## Staphylococcus aureus SAUSA300_0725, Bacillithiol system redox-active protein YtxJ [A0A0H2XHU8]

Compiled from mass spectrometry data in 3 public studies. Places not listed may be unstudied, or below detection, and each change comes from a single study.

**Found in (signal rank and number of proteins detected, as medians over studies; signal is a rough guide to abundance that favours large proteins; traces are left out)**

- cultured cells; #840 of 1900 (3 studies, 420 to 1100)

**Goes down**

- Staphylococcus aureus JE2 (MRSA) cultures grown on agar; growth on bovine serum vs growth on BHI: 3.8x (n=5)
- Staphylococcus aureus JE2 (MRSA) cultures grown on agar; growth in milk vs growth on BHI: 6.7x (n=5)
- Staphylococcus aureus JE2 (MRSA) cultures grown on agar; growth in milk vs growth on bovine serum: 1.7x (n=5)